# CHLRE_03g157700v5 – Uncharacterized protein, Chlamydomonas reinhardtii

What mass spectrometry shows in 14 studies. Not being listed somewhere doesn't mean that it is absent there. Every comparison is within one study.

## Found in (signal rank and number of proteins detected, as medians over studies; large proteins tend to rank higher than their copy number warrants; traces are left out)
- cultured cells; no. 700 of 2600 (11 studies, middle half 420 to 750)

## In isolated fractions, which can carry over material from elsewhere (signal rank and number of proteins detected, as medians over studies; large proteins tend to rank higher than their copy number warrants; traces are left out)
- cultured cells, lipid droplets; no. 57 of 390 (1 study)
- thylakoids, BN-PAGE gel region; no. 130 of 820 (1 study)
- cultured cells, thylakoids; no. 330 of 2200 (1 study)